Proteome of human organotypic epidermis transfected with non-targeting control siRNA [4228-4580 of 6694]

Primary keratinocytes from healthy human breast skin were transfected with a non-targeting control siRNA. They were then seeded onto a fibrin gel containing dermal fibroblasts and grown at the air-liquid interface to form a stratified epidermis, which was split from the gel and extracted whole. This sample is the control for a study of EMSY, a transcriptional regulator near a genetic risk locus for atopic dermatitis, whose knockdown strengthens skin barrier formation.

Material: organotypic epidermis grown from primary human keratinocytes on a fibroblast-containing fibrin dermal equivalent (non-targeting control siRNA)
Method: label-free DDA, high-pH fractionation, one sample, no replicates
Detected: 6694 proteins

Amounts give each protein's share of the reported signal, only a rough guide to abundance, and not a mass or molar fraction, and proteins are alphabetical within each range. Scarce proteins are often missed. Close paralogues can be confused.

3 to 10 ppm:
gene	name
A0A087ZRK5	
ABCA1	Phospholipid-transporting ATPase ABCA1
ABCD1	ATP-binding cassette sub-family D member 1
ABCG1	ATP-binding cassette sub-family G member 1
ABHD13	Protein ABHD13
ABRAXAS2	BRISC complex subunit Abraxas 2
ACSL4	Long-chain-fatty-acid--CoA ligase 4
AGPAT2	1-acyl-sn-glycerol-3-phosphate acyltransferase beta
AGPAT3	1-acyl-sn-glycerol-3-phosphate acyltransferase gamma
AKAP1	A-kinase anchor protein 1, mitochondrial
AMACR	Alpha-methylacyl-CoA racemase
ANKRD17	Ankyrin repeat domain-containing protein 17
ANKRD27	Ankyrin repeat domain-containing protein 27
AP1S3	AP-1 complex subunit sigma-3
AP3S1	AP-3 complex subunit sigma-1
APOO	MICOS complex subunit MIC26
ARFGEF3	Brefeldin A-inhibited guanine nucleotide-exchange protein 3
ARHGAP18	Rho GTPase-activating protein 18
ATAD2B	ATPase family AAA domain-containing protein 2B
ATG16L1	Autophagy-related protein 16-1
ATP5F1D	ATP synthase F(1) complex subunit delta, mitochondrial
AVL9	Late secretory pathway protein AVL9 homolog
B3GAT3	Galactosylgalactosylxylosylprotein 3-beta-glucuronosyltransferase 3
B4GAT1	Beta-1,4-glucuronyltransferase 1
BAD	Bcl2-associated agonist of cell death
BET1	BET1 homolog
BIN3	Bridging integrator 3
BLOC1S2	Biogenesis of lysosome-related organelles complex 1 subunit 2
BMP2K	BMP-2-inducible protein kinase
BSPRY	B box and SPRY domain-containing protein
C1orf198	Uncharacterized protein C1orf198
C1orf50	Uncharacterized protein C1orf50
C1orf52	UPF0690 protein C1orf52
C2CD5	C2 domain-containing protein 5
C2orf49	Ashwin
C5orf22	UPF0489 protein C5orf22
CASP2	Caspase-2
CASTOR2	Cytosolic arginine sensor for mTORC1 subunit 2
CBL	E3 ubiquitin-protein ligase CBL
CCDC51	Mitochondrial potassium channel
CD2BP2	CD2 antigen cytoplasmic tail-binding protein 2
CDAN1	Codanin-1
CDC16	Cell division cycle protein 16 homolog
CDC27	Cell division cycle protein 27 homolog
CDK13	Cyclin-dependent kinase 13
CDS2	Phosphatidate cytidylyltransferase 2
CELSR1	Cadherin EGF LAG seven-pass G-type receptor 1
CFAP20	Cilia- and flagella-associated protein 20
CHKB	Choline/ethanolamine kinase
CHL1	Neural cell adhesion molecule L1-like protein
CLN3	Battenin
CMTR1	Cap-specific mRNA (nucleoside-2'-O-)-methyltransferase 1
CMTR2	Cap-specific mRNA (nucleoside-2'-O-)-methyltransferase 2
CNNM3	Metal transporter CNNM3
CNOT6L	CCR4-NOT transcription complex subunit 6-like
CNOT7	CCR4-NOT transcription complex subunit 7
COL4A2	Collagen alpha-2(IV) chain
COMMD7	COMM domain-containing protein 7
COX7A2L	Cytochrome c oxidase subunit 7A2-like, mitochondrial
COX7C	Cytochrome c oxidase subunit 7C, mitochondrial
CRELD2	Protein disulfide isomerase CRELD2
CRISPLD2	Cysteine-rich secretory protein LCCL domain-containing 2
CRTAP	Cartilage-associated protein
CSNK1G1	Casein kinase I isoform gamma-1
CTBS	Di-N-acetylchitobiase
CUL7	Cullin-7
CYLD	Ubiquitin carboxyl-terminal hydrolase CYLD
CYP27C1	Cytochrome P450 27C1
CYP4B1	Cytochrome P450 4B1
DAPK3	Death-associated protein kinase 3
Dcaf1	DDB1- and CUL4-associated factor 1
DDX10	Probable ATP-dependent RNA helicase DDX10
DECR2	Peroxisomal 2,4-dienoyl-CoA reductase [(3E)-enoyl-CoA-producing]
DERL1	Derlin-1
DGKZ	Diacylglycerol kinase zeta
DNAJC16	DnaJ homolog subfamily C member 16
DNAJC19	Mitochondrial import inner membrane translocase subunit TIM14
DNTTIP2	Deoxynucleotidyltransferase terminal-interacting protein 2
DPCD	Protein DPCD
DTNB	Dystrobrevin beta
DUS2	tRNA-dihydrouridine(20) synthase [NAD(P)+]-like
DUSP12	Dual specificity protein phosphatase 12
DYRK1A	Dual specificity tyrosine-phosphorylation-regulated kinase 1A
ECD	Protein ecdysoneless homolog
EFNB1	Ephrin-B1
EIF4EBP2	Eukaryotic translation initiation factor 4E-binding protein 2
EIF4ENIF1	Eukaryotic translation initiation factor 4E transporter
ELMO2	Engulfment and cell motility protein 2
ENSA	Alpha-endosulfine
EPB41L4B	Band 4.1-like protein 4B
ERCC4	DNA repair endonuclease XPF
EXOC6	Exocyst complex component 6
EXOSC1	Exosome complex component CSL4
FAM120B	Constitutive coactivator of peroxisome proliferator-activated receptor gamma
FAM135A	Protein FAM135A
FAM234A	Protein FAM234A
FAM3D	Protein FAM3D
FASTKD2	FAST kinase domain-containing protein 2, mitochondrial
FBXL15	F-box/LRR-repeat protein 15
FBXO42	F-box only protein 42
FBXO44	F-box only protein 44
FBXO6	F-box only protein 6
FCF1	rRNA-processing protein FCF1 homolog
FCSK	L-fucose kinase
FEM1B	Protein fem-1 homolog B
FGD4	FYVE, RhoGEF and PH domain-containing protein 4
FHOD1	FH1/FH2 domain-containing protein 1
FIBP	Acidic fibroblast growth factor intracellular-binding protein
FMNL2	Formin-like protein 2
FNDC3A	Fibronectin type-III domain-containing protein 3A
FRG1	Protein FRG1
FTL	Ferritin light chain
FTO	Alpha-ketoglutarate-dependent dioxygenase FTO
G4VLW2	
Gabarapl2	Gamma-aminobutyric acid receptor-associated protein-like 2
GABPA	GA-binding protein alpha chain
GANC	Neutral alpha-glucosidase C
GATAD2A	Transcriptional repressor p66-alpha
GATC	Glutamyl-tRNA(Gln) amidotransferase subunit C, mitochondrial
GCA	Grancalcin
GFER	FAD-linked sulfhydryl oxidase ALR
GFOD1	Glucose-fructose oxidoreductase domain-containing protein 1
GNPTG	N-acetylglucosamine-1-phosphotransferase subunit gamma
GORASP1	Golgi reassembly-stacking protein 1
GPATCH8	G patch domain-containing protein 8
GPC4	Glypican-4
GPKOW	G-patch domain and KOW motifs-containing protein
GTF2F2	General transcription factor IIF subunit 2
GTF2H1	General transcription factor IIH subunit 1
GTF2H3	General transcription factor IIH subunit 3
H2QVY0	
HDAC4	Histone deacetylase 4
HDHD3	Haloacid dehalogenase-like hydrolase domain-containing protein 3
HIRA	Protein HIRA
HLA-F	HLA class I histocompatibility antigen, alpha chain F
Hmg20a	High mobility group protein 20A
HYCC2	Hyccin 2
IDUA	Alpha-L-iduronidase
IGFL3	Insulin growth factor-like family member 3
IL36B	Interleukin-36 beta
INIP	SOSS complex subunit C
INTS11	Integrator complex subunit 11
INTS8	Integrator complex subunit 8
IRAK4	Interleukin-1 receptor-associated kinase 4
KDF1	Keratinocyte differentiation factor 1
KDM2A	Lysine-specific demethylase 2A
KDM3A	Lysine-specific demethylase 3A
KIF3B	Kinesin-like protein KIF3B
KLHDC8B	Kelch domain-containing protein 8B
KRT36	Keratin, type I cuticular Ha6
KRT8	Keratin, type II cytoskeletal 8
LIMD1	LIM domain-containing protein 1
LRRC41	Leucine-rich repeat-containing protein 41
LYN	Tyrosine-protein kinase Lyn
LZTFL1	Leucine zipper transcription factor-like protein 1
LZTR1	Leucine-zipper-like transcriptional regulator 1
MACO1	Macoilin
MADD	MAP kinase-activating death domain protein
MAP3K6	Mitogen-activated protein kinase kinase kinase 6
MAPK8	Mitogen-activated protein kinase 8
MARCHF5	E3 ubiquitin-protein ligase MARCHF5
MBLAC2	Acyl-coenzyme A thioesterase MBLAC2
MBOAT2	Membrane-bound glycerophospholipid O-acyltransferase 2
MCM3	DNA replication licensing factor MCM3
MED12	Mediator of RNA polymerase II transcription subunit 12
MED9	Mediator of RNA polymerase II transcription subunit 9
MEPCE	7SK snRNA methylphosphate capping enzyme
METTL1	tRNA (guanine-N(7)-)-methyltransferase
MFAP2	Microfibrillar-associated protein 2
MICAL2	[F-actin]-monooxygenase MICAL2
MICOS10	MICOS complex subunit MIC10
MIEF1	Mitochondrial dynamics protein MIEF1
MKRN2	E3 ubiquitin-protein ligase makorin-2
MLF2	Myeloid leukemia factor 2
MMADHC	Cobalamin trafficking protein CblD
MOCS3	Adenylyltransferase and sulfurtransferase MOCS3
MRPL14	Large ribosomal subunit protein uL14m
MRPL43	Large ribosomal subunit protein mL43
MRPL52	Large ribosomal subunit protein mL52
MRPS12	Small ribosomal subunit protein uS12m
MRPS15	Small ribosomal subunit protein uS15m
MRPS18C	Small ribosomal subunit protein bS18m
MRPS24	Small ribosomal subunit protein uS3m
MSH2	DNA mismatch repair protein Msh2
MSH3	DNA mismatch repair protein Msh3
NADK2	NAD kinase 2, mitochondrial
NANP	N-acylneuraminate-9-phosphatase
NCKIPSD	NCK-interacting protein with SH3 domain
NCOR1	Nuclear receptor corepressor 1
NCOR2	Nuclear receptor corepressor 2
NDOR1	NADPH-dependent diflavin oxidoreductase 1
NDUFAF6	NADH dehydrogenase (ubiquinone) complex I, assembly factor 6
NEDD4L	E3 ubiquitin-protein ligase NEDD4-like
NEU1	Sialidase-1
NEU2	Sialidase-2
NFIA	Nuclear factor 1 A-type
NFU1	NFU1 iron-sulfur cluster scaffold homolog, mitochondrial
NIBAN1	Protein Niban 1
NID1	Nidogen-1
NIPAL4	Magnesium transporter NIPA4
NOL10	Nucleolar protein 10
NOP14	Nucleolar protein 14
NQO1	NAD(P)H dehydrogenase [quinone] 1
NUDT16L1	Tudor-interacting repair regulator protein
NUDT4B/NUDT4	Diphosphoinositol polyphosphate phosphohydrolase NUDT4B
NYNRIN	Protein NYNRIN
O60344	
OGFOD2	2-oxoglutarate and iron-dependent oxygenase domain-containing protein 2
P2RY2	P2Y purinoceptor 2
PAF1	RNA polymerase II-associated factor 1 homolog
PANK3	Pantothenate kinase 3
PARD6G	Partitioning defective 6 homolog gamma
PARVA	Alpha-parvin
PCF11	Pre-mRNA cleavage complex 2 protein Pcf11
PCM1	Pericentriolar material 1 protein
PDHX	Pyruvate dehydrogenase protein X component, mitochondrial
PEX5	Peroxisomal targeting signal 1 receptor
PHACTR4	Phosphatase and actin regulator 4
PHKA2	Phosphorylase b kinase regulatory subunit alpha, liver isoform
PHLDB1	Pleckstrin homology-like domain family B member 1
PHLDB3	Pleckstrin homology-like domain family B member 3
PIH1D1	PIH1 domain-containing protein 1
PITPNM1	Membrane-associated phosphatidylinositol transfer protein 1
PLB1	Phospholipase B1, membrane-associated
PLCG2	1-phosphatidylinositol 4,5-bisphosphate phosphodiesterase gamma-2
PLEKHA2	Pleckstrin homology domain-containing family A member 2
PLEKHA7	Pleckstrin homology domain-containing family A member 7
PNKP	Bifunctional polynucleotide phosphatase/kinase
POFUT2	GDP-fucose protein O-fucosyltransferase 2
POGLUT1	Protein O-glucosyltransferase 1
POLD2	DNA polymerase delta subunit 2
POLR1D	DNA-directed RNA polymerases I and III subunit RPAC2
POM121	Nuclear envelope pore membrane protein POM 121
POMK	Protein O-mannose kinase
PPCDC	Phosphopantothenoylcysteine decarboxylase
PPIL3	Peptidyl-prolyl cis-trans isomerase-like 3
PPP4R2	Serine/threonine-protein phosphatase 4 regulatory subunit 2
PRMT3	Protein arginine N-methyltransferase 3
PRPF38B	Pre-mRNA-splicing factor 38B
PRRC2B	Protein PRRC2B
PSMB9	Proteasome subunit beta type-9
PSMD4	26S proteasome non-ATPase regulatory subunit 4
PSMG2	Proteasome assembly chaperone 2
PTER	N-acetyltaurine hydrolase
PTPN3	Tyrosine-protein phosphatase non-receptor type 3
PTPRA	Receptor-type tyrosine-protein phosphatase alpha
PUM2	Pumilio homolog 2
PYCR1	Pyrroline-5-carboxylate reductase 1, mitochondrial
PYCR3	Pyrroline-5-carboxylate reductase 3
Q8IZX9	NKG2D ligand 2
QPCTL	Glutaminyl-peptide cyclotransferase-like protein
RAB2B	Ras-related protein Rab-2B
RABGGTB	Geranylgeranyl transferase type-2 subunit beta
RABIF	Guanine nucleotide exchange factor MSS4
RABL3	Rab-like protein 3
RAI1	Retinoic acid-induced protein 1
RANBP10	Ran-binding protein 10
RAPGEFL1	Rap guanine nucleotide exchange factor-like 1
RAPH1	Ras-associated and pleckstrin homology domains-containing protein 1
RASA2	Ras GTPase-activating protein 2
RBM5	RNA-binding protein 5
rdh1	
RFC5	Replication factor C subunit 5
RING1	E3 ubiquitin-protein ligase RING1
RMDN2	Regulator of microtubule dynamics protein 2
RMND1	Required for meiotic nuclear division protein 1 homolog
RNF149	E3 ubiquitin-protein ligase RNF149
RNF181	E3 ubiquitin-protein ligase RNF181
RNF214	RING finger protein 214
RPAP3	RNA polymerase II-associated protein 3
RRP1	Ribosomal RNA processing protein 1 homolog A
RRP1B	Ribosomal RNA processing protein 1 homolog B
RRP7A	Ribosomal RNA-processing protein 7 homolog A
RRP8	Ribosomal RNA-processing protein 8
RTF1	RNA polymerase-associated protein RTF1 homolog
RXRA	Retinoic acid receptor RXR-alpha
SCD5	Stearoyl-CoA desaturase 5
SEC22A	Vesicle-trafficking protein SEC22a
SEPSECS	O-phosphoseryl-tRNA(Sec) selenium transferase
SERAC1	Protein SERAC1
SHROOM2	Protein Shroom2
SIDT2	SID1 transmembrane family member 2
SIRT3	NAD-dependent protein deacetylase sirtuin-3, mitochondrial
SLC12A2	Solute carrier family 12 member 2
SLC17A5	Sialin
SLC25A40	Mitochondrial glutathione transporter SLC25A40
SLC27A2	Long-chain fatty acid transport protein 2
SLC27A3	Long-chain fatty acid transport protein 3
SLC30A5	Proton-coupled zinc antiporter SLC30A5
SLC35C1	GDP-fucose transporter 1
SLC35F6	Solute carrier family 35 member F6
SMAD4	Mothers against decapentaplegic homolog 4
SMAP2	Stromal membrane-associated protein 2
SMPD2	Sphingomyelin phosphodiesterase 2
SMPDL3B	Acid sphingomyelinase-like phosphodiesterase 3b
SMYD5	Protein-lysine N-trimethyltransferase SMYD5
SNF8	Vacuolar-sorting protein SNF8
SNX12	Sorting nexin-12
SNX13	Sorting nexin-13
SNX14	Sorting nexin-14
SNX21	Sorting nexin-21
SNX24	Sorting nexin-24
SPART	Spartin
SPPL2A	Signal peptide peptidase-like 2A
SRD5A3	Polyprenal reductase
STEAP3	Metalloreductase STEAP3
STRADA	STE20-related kinase adapter protein alpha
STX10	Syntaxin-10
TBC1D2B	TBC1 domain family member 2B
TBCC	Tubulin-specific chaperone C
TCEA1	Transcription elongation factor A protein 1
TCOF1	Treacle protein
TEAD3	Transcriptional enhancer factor TEF-5
TEN1	CST complex subunit TEN1
TEPSIN	AP-4 complex accessory subunit Tepsin
TERF2	Telomeric repeat-binding factor 2
TGFB1	Transforming growth factor beta-1 proprotein
TGFBRAP1	Transforming growth factor-beta receptor-associated protein 1
TK2	Thymidine kinase 2, mitochondrial
TMA16	Translation machinery-associated protein 16
TMEM201	Transmembrane protein 201
TMEM59	Transmembrane protein 59
TNK1	Non-receptor tyrosine-protein kinase TNK1
TOM1L1	TOM1-like protein 1
TOMM5	Mitochondrial import receptor subunit TOM5 homolog
TRAPPC2L	Trafficking protein particle complex subunit 2-like protein
TRAPPC9	Trafficking protein particle complex subunit 9
TRIAP1	TP53-regulated inhibitor of apoptosis 1
TRIM2	Tripartite motif-containing protein 2
TRIM32	E3 ubiquitin-protein ligase TRIM32
TRIM4	E3 ubiquitin-protein ligase TRIM4
TRMT11	tRNA (guanine(10)-N(2))-methyltransferase TRMT11
TRMT61B	tRNA (adenine(58)-N(1))-methyltransferase, mitochondrial
TTC4	Tetratricopeptide repeat protein 4
UNC13B	Protein unc-13 homolog B
UQCC1	Ubiquinol-cytochrome c reductase complex assembly factor 1
USP16	Ubiquitin carboxyl-terminal hydrolase 16
UTP3	Something about silencing protein 10
VKORC1L1	Vitamin K epoxide reductase complex subunit 1-like protein 1
VMP1	Vacuole membrane protein 1
VRK1	Serine/threonine-protein kinase VRK1
VTI1B	Vesicle transport through interaction with t-SNAREs homolog 1B
WDR37	WD repeat-containing protein 37
WIPI1	WD repeat domain phosphoinositide-interacting protein 1
XPO6	Exportin-6
YTHDC1	YTH domain-containing protein 1
YTHDF1	YTH domain-containing family protein 1
ZBTB7A	Zinc finger and BTB domain-containing protein 7A
ZBTB8OS	Protein archease
ZDHHC21	Palmitoyltransferase ZDHHC21
ZMYND8	MYND-type zinc finger-containing chromatin reader ZMYND8
ZNF385A	Zinc finger protein 385A
ZNFX1	NFX1-type zinc finger-containing protein 1